# Integrin subunit alpha 3 (ITGA3), Equus caballus

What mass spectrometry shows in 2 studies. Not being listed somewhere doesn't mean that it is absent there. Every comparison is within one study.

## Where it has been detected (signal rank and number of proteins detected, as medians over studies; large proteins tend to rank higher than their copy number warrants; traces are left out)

  myofibroblasts [rank 270 of 3200 (1 study)]
  superficial digital flexor tendon [rank 950 of 4600 (1 study)]
  common digital extensor tendon [rank 1000 of 3800 (1 study)]
  deep digital flexor tendon [rank 1300 of 3900 (1 study)]